# rpl22, Large ribosomal subunit protein uL22c, Arabidopsis thaliana [P56795]

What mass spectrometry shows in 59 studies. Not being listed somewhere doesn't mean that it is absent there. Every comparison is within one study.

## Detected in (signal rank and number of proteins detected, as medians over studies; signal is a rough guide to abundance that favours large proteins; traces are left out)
whole plant; #430 of 4600 (5 studies, 140 to 2400)
rosette; #690 of 3800 (3 studies, 620 to 1200)
seedling; #790 of 3900 (16 studies, middle half 590 to 1200)
seedling (Arabidopsis thaliana with Actinacidiphila bryophytorum); #690 of 2400 (1 study)
seedling (Arabidopsis thaliana with Actinacidiphila cocklensis); #720 of 2400 (1 study)
shoot; #1000 of 4400 (5 studies, 540 to 4000)
leaf; #820 of 2600 (12 studies, middle half 600 to 1000)
dry seed; #1600 of 2800 (1 study)
mature pollen; #2100 of 3700 (1 study)
seed; #3300 of 7800 (1 study)

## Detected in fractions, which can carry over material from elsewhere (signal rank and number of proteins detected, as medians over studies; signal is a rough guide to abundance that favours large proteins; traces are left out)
chloroplasts; #110 of 3700 (1 study)
leaf, membranes; #270 of 2600 (1 study)
shoot, thylakoids; #280 of 2600 (1 study)
leaf nuclei, nuclear extract; #310 of 1600 (1 study)
leaf, thylakoid membranes; #270 of 1100 (2 studies, 240 to 310)
seed, monosomes; #740 of 6300 (1 study)
leaf, cell wall; #470 of 2300 (1 study)
inflorescence, nuclei-enriched extract; #640 of 3200 (1 study)

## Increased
seedlings of Arabidopsis thaliana Col-0; clpc1 mutant vs wild type: 2.3x (n=3)
whole seedlings of Arabidopsis thaliana Col-0 grown 3 days in the dark; 24 h white light vs 0 h (etiolated): 5.5x (n=3)
whole seedlings of Arabidopsis thaliana Col-0 grown 3 days in the dark; 48 h white light vs 0 h (etiolated): 5.9x (n=3)
whole seedlings of Arabidopsis thaliana Col-0 grown 3 days in the dark; 72 h white light vs 0 h (etiolated): 9.5x (n=3)
whole seedlings of Arabidopsis thaliana Col-0 grown 3 days in the dark; 96 h white light vs 0 h (etiolated): 8.9x (n=3)
axenic Arabidopsis thaliana seedlings grown in vitro for 24 days; chs5 mutant vs Col-0 wild type, both mock-inoculated: 1.7x (n=3)
Arabidopsis thaliana cell suspension cultures; light-grown vs dark-grown: 2.2x (n=4)
Arabidopsis thaliana Col-0 plants; carbon starvation vs control with carbon: 1.5x (n=4)

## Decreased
rosette leaves of hydroponically grown Arabidopsis thaliana Col-0 plants; simultaneous copper and iron deficiency vs control: 1.7x (n=4)
leaves of Arabidopsis thaliana; amiNAA10 knockdown vs wild type: 1.7x (n=3)
seeds of Arabidopsis thaliana accession Cvi-0 vs seeds of Arabidopsis thaliana accession Col-0; Cvi-0 vs Col-0, imbibed seeds, monosomal fraction: 7.7x (n=3)
3-day-old Arabidopsis thaliana seedlings; bpg2-2 mutant vs wild type: 1.8x (n=3)
3-day-old Arabidopsis thaliana seedlings; bpg2 mutant with heterozygous uS10c deletion vs wild type: 5.2x (n=3)
seedlings of Arabidopsis thaliana Col-0; 150 mM NaCl for 2 days vs untreated, in Col-0: 4.7x (n=3)
seedlings of Arabidopsis thaliana bes1-D mutant; 150 mM NaCl for 2 days vs untreated, in bes1-D: 5.2x (n=3)
6-day-old Arabidopsis thaliana gun1-102 mutant seedlings; lincomycin vs untreated, in gun1-102 mutant: quantified only in gun1 control (n=3)
whole Arabidopsis thaliana plants; var1-1 mutant vs wild type, under cold stress at 12 °C: 2.1x (n=3)
Arabidopsis thaliana Col-0 plants; nitrogen starvation vs control with nitrogen: 3.1x (n=4)
Arabidopsis thaliana plants; carbon starvation vs control with carbon, in atg5 knockout: 1.5x (n=4)
Arabidopsis thaliana plants; nitrogen starvation vs control with nitrogen, in atg5 knockout: 6.2x (n=4)
Arabidopsis thaliana plants; nitrogen starvation vs control with nitrogen, in atg7 knockout: 6.3x (n=4)
Arabidopsis thaliana plants; nitrogen starvation vs control with nitrogen, in atg8 nine-gene mutant: 3.7x (n=4)

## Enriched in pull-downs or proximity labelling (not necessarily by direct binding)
anti-GFP immunoprecipitates from nuclei of inflorescence meristems of Arabidopsis thaliana 35S:AP1-GR ap1 cal plants; FUL-GFP pull-down vs control anti-GFP IP without FUL-GFP: quantified only in IM FUL-GFP IP (n=2)
anti-GFP pull-downs from leaves of adult Arabidopsis thaliana plants inoculated with Pseudomonas syringae pv. tomato DC3000 hrcC-; YFP-RH3 pull-down vs untransformed control, Pst DC3000 hrcC- inoculated: 4.7x (n=3)
anti-GFP pull-downs of granule-enriched lysate from Arabidopsis thaliana seedlings grown in liquid culture at room temperature; GAPCP1-GFP pull-down vs GFP alone: quantified only in GAPCP1-GFP (n=4)
anti-GFP pull-downs from 5-day-old Arabidopsis thaliana seedlings; TML-GFP pull-down vs Col-0 control pull-down: 11x (n=3)
anti-GFP pull-downs from 5-day-old Arabidopsis thaliana seedlings; TML-AP-2μ-linker-GFP pull-down vs Col-0 control pull-down: 5.1x (n=3)
streptavidin pull-downs of biotinylated proteins from Arabidopsis thaliana seedlings expressing TurboID; ERC1-TurboID pull-down vs TurboID alone: 4.3x (n=3)